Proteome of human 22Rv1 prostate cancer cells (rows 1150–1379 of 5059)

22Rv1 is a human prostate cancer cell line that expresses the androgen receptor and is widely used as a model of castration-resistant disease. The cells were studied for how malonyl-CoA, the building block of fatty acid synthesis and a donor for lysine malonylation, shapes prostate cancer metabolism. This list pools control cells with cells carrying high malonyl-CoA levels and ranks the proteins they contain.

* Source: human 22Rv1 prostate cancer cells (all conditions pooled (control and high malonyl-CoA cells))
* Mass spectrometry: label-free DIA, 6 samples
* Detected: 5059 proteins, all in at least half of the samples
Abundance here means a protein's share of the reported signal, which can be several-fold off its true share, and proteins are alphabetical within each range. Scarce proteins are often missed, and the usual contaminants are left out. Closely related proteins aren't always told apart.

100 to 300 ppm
* AAAS [Q9NRG9]
* ABCF2 [Q9UG63]
* ACADM [P11310]
* ACBD3 [Q9H3P7]
* ACOT2 [P49753]
* ACOT9 [Q9Y305]
* ACTR1A [P61163]
* ADRM1 [Q16186]
* AKR1C3 [P42330]
* ALDH3A2 [P51648]
* ALDH6A1 [Q02252]
* ANXA4 [P09525]
* AP2M1 [Q96CW1]
* ARHGEF1 [Q92888]
* ARMCX3 [Q9UH62]
* ARPC4 [P59998]
* ATP5MK [Q96IX5]
* AURKB [Q96GD4]
* BIN1 [O00499]
* BLMH [Q13867]
* BLVRB [P30043]
* BRD4 [O60885]
* BZW1 [Q7L1Q6]
* CAPNS1 [P04632]
* CCDC86 [Q9H6F5]
* CDC37 [Q16543]
* CHCHD3 [Q9NX63]
* CLIP1 [P30622]
* CLPP [Q16740]
* CLPTM1L [Q96KA5]
* CNP [P09543]
* COPZ1 [P61923]
* COX7A2 [P14406]
* CPSF1 [Q10570]
* CRAT [P43155]
* CSNK2A2 [P19784]
* CSPG4 [Q6UVK1]
* CTNNBL1 [Q8WYA6]
* CTR9 [Q6PD62]
* CTSD [P07339]
* CUSTOS [Q96C57]
* CYFIP1 [Q7L576]
* CYRIB [Q9NUQ9]
* DAG1 [Q14118]
* DBR1 [Q9UK59]
* DCTN2 [Q13561]
* DDX23 [Q9BUQ8]
* DDX27 [Q96GQ7]
* DDX39A [O00148]
* DDX54 [Q8TDD1]
* DHX30 [Q7L2E3]
* DNAJC7 [Q99615]
* DNAJC8 [O75937]
* DYNC1LI1 [Q9Y6G9]
* EFHD2 [Q96C19]
* EIF2AK2 [P19525]
* EIF2B1 [Q14232]
* ELP1 [O95163]
* EMG1 [Q92979]
* ENO3 [P13929]
* ERP29 [P30040]
* ESD [P10768]
* FAHD2A [Q96GK7]
* FDXR [P22570]
* FKBP10 [Q96AY3]
* FKBP8 [Q14318]
* FKBP9 [O95302]
* FLII [Q13045]
* FLOT1 [O75955]
* FXR2 [P51116]
* GEMIN4 [P57678]
* GGH [Q92820]
* GNAS [Q5JWF2]
* GNB2 [P62879]
* GNL3 [Q9BVP2]
* GOT1 [P17174]
* GPD2 [P43304]
* GPS1 [Q13098]
* GPX1 [P07203]
* GSS [P48637]
* GTF2F1 [P35269]
* GTF3C4 [Q9UKN8]
* HDGFL2 [Q7Z4V5]
* HIBADH [P31937]
* HLA-C [P10321]
* HM13 [Q8TCT9]
* HMGB3 [O15347]
* HMGN1 [P05114]
* HMGN5 [P82970]
* HNRNPH2 [P55795]
* HPCAL1 [P37235]
* HSPA4L [O95757]
* HSPG2 [P98160]
* HTATSF1 [O43719]
* IDH2 [P48735]
* IFI16 [Q16666]
* IPO9 [Q96P70]
* IRS2 [Q9Y4H2]
* ITGB5 [P18084]
* KDM1A [O60341]
* KPNA1 [P52294]
* LAP3 [P28838]
* LARS2 [Q15031]
* LIMCH1 [Q9UPQ0]
* LIMS1 [P48059]
* LPCAT1 [Q8NF37]
* LRPAP1 [P30533]
* MACROD1 [Q9BQ69]
* MAP7 [Q14244]
* MCTS1 [Q9ULC4]
* METAP2 [P50579]
* MPRIP [Q6WCQ1]
* MRC2 [Q9UBG0]
* MRI1 [Q9BV20]
* MRPL12 [P52815]
* MRPS27 [Q92552]
* MRPS9 [P82933]
* MRRF [Q96E11]
* MTCL1 [Q9Y4B5]
* MTHFD1L [Q6UB35]
* MYDGF [Q969H8]
* MYG1 [Q9HB07]
* NCEH1 [Q6PIU2]
* NDUFA5 [Q16718]
* NDUFA9 [Q16795]
* NELFE [P18615]
* NHP2 [Q9NX24]
* NIPBL [Q6KC79]
* NIPSNAP1 [Q9BPW8]
* NIT2 [Q9NQR4]
* NOC2L [Q9Y3T9]
* NOC3L [Q8WTT2]
* NOP14 [P78316]
* NTMT1 [Q9BV86]
* NUCKS1 [Q9H1E3]
* NUP62 [P37198]
* OGT [O15294]
* OSBP [P22059]
* OTUB1 [Q96FW1]
* P3H1 [Q32P28]
* PALLD [Q8WX93]
* PALM2AKAP2 [Q9Y2D5]
* PAPSS1 [O43252]
* PCBD1 [P61457]
* PCNP [Q8WW12]
* PDIA5 [Q14554]
* PDXK [O00764]
* PGP [A6NDG6]
* PGRMC2 [O15173]
* PITRM1 [Q5JRX3]
* PLAA [Q9Y263]
* PLXNB2 [O15031]
* POFUT1 [Q9H488]
* PPP6R3 [Q5H9R7]
* PRMT5 [O14744]
* PRPF3 [O43395]
* PSMA2 [P25787]
* PSMD12 [O00232]
* PSMD7 [P51665]
* PSME1 [Q06323]
* PYM1 [Q9BRP8]
* QPRT [Q15274]
* RAB10 [P61026]
* RAB9A [P51151]
* RBM12 [Q9NTZ6]
* RCN2 [Q14257]
* RCN3 [Q96D15]
* RER1 [O15258]
* RFC2 [P35250]
* RFC5 [P40937]
* RHOT2 [Q8IXI1]
* RNPS1 [Q15287]
* RPL26 [P61254]
* RPL27A [P46776]
* RPRD1B [Q9NQG5]
* RPS23 [P62266]
* RRP8 [O43159]
* S100A16 [Q96FQ6]
* SAMM50 [Q9Y512]
* SBDS [Q9Y3A5]
* SCIN [Q9Y6U3]
* SEPTIN10 [Q9P0V9]
* SLC16A3 [O15427]
* SLC25A10 [Q9UBX3]
* SMAP [O00193]
* SMARCA4 [P51532]
* SMS [P52788]
* SNRPC [P09234]
* SNRPD1 [P62314]
* SNW1 [Q13573]
* SPTLC1 [O15269]
* SQSTM1 [Q13501]
* SRM [P19623]
* SRPRA [P08240]
* STAT1 [P42224]
* STT3A [P46977]
* STUB1 [Q9UNE7]
* SUCLG2 [Q96I99]
* SUGT1 [Q9Y2Z0]
* SUMO2 [P61956]
* SUPT6H [Q7KZ85]
* SURF4 [O15260]
* SYMPK [Q92797]
* TACO1 [Q9BSH4]
* TBL2 [Q9Y4P3]
* TES [Q9UGI8]
* TFG [Q92734]
* TKFC [Q3LXA3]
* TM9SF3 [Q9HD45]
* TMEM63B [Q5T3F8]
* TMX1 [Q9H3N1]
* TPM2 [P07951]
* TPX2 [Q9ULW0]
* TRIP6 [Q15654]
* TSNAX [Q99598]
* TUBB8/TUBB8B [Q3ZCM7]
* TUBG1/TUBG2 [P23258]
* TWF2 [Q6IBS0]
* TXNDC12 [O95881]
* UBE2N/UBE2NL [P61088]
* UGP2 [Q16851]
* UHRF1 [Q96T88]
* UQCRFS1 [P47985]
* UTP15 [Q8TED0]
* VPS45 [Q9NRW7]
* WBP11 [Q9Y2W2]
* YTHDF2 [Q9Y5A9]
* YTHDF3 [Q7Z739]
* ZC3HAV1 [Q7Z2W4]
* ZYX [Q15942]